# Sus scrofa NMT2 (Glycylpeptide N-tetradecanoyltransferase)

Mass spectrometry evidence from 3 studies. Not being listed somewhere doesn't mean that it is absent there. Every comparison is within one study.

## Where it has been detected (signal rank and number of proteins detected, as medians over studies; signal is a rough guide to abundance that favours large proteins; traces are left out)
• cerebral cortex; no. 2600 of 4600 (1 study)
• caudate nucleus; no. 2700 of 5100 (1 study)
• liver; no. 3500 of 5600 (1 study)

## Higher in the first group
• backfat of Ningxiang barrow pigs | 240 days vs 60 days of age | 1.5× (n=3)